## Cholest-4-en-3-one

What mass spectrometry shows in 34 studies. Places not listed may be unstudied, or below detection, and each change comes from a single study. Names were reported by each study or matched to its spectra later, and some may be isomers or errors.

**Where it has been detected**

blood plasma (Homo sapiens); 8 studies
feces (Homo sapiens); 3 studies
cecal contents (Mus musculus); 3 studies
blood plasma (Mus musculus); 3 studies
skeletal muscle (Bos taurus); 2 studies
blood serum (Homo sapiens); 2 studies
cecum (Mus musculus); 2 studies
colon contents (Mus musculus); 2 studies
right ventricle (Rattus norvegicus); 2 studies
blood serum (Homo sapiens with Plasmodium falciparum); 1 study
liver (Homo sapiens); 1 study
fallopian tube epithelial cells (Homo sapiens); 1 study
ovarian cancer cells (Homo sapiens); 1 study
cecal contents (Mus musculus with Clostridioides difficile); 1 study
cecum (Mus musculus with Bacteroides thetaiotaomicron); 1 study
feces (Mus musculus); 1 study
blood plasma (Mus musculus with Plasmodium chabaudi); 1 study
cecum (Mus musculus with Escherichia coli); 1 study
blood serum (Mus musculus); 1 study
cultured kidney cells (Mus musculus); 1 study
heart (Mus musculus); 1 study
colon mucosa (Mus musculus); 1 study
stomach contents (Mus musculus); 1 study
proximal small intestine contents (Mus musculus); 1 study
mid small intestine contents (Mus musculus); 1 study
distal small intestine contents (Mus musculus); 1 study
bronchoalveolar lavage fluid (Mus musculus); 1 study
rumen fluid (Ovis aries); 1 study
hippocampus (Rattus norvegicus); 1 study
blood plasma (Rattus norvegicus); 1 study
feces (microbial community with Homo sapiens); 1 study

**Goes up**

db/db diabetic vs db/m control, both at daytime (ZT5) [EDTA blood plasma of 10-month-old male db/db mice vs EDTA blood plasma of 10-month-old male db/m mice]: 3.6-fold (n=4)
db/db diabetic vs db/m control, both at night (ZT17) [EDTA blood plasma of 10-month-old male db/db mice vs EDTA blood plasma of 10-month-old male db/m mice]: 2.2-fold (n=3)
Ift88 knockout vs Ift88 rescue [mouse Ift88-null kidney cells]: 1.8-fold (n=6)
week 2 vs week 1 after diagnosis [stool of people with primary Clostridioides difficile infection]: 2.6-fold (n=46)
week 4 vs week 1 after diagnosis [stool of people with primary Clostridioides difficile infection]: 4.9-fold (n=36)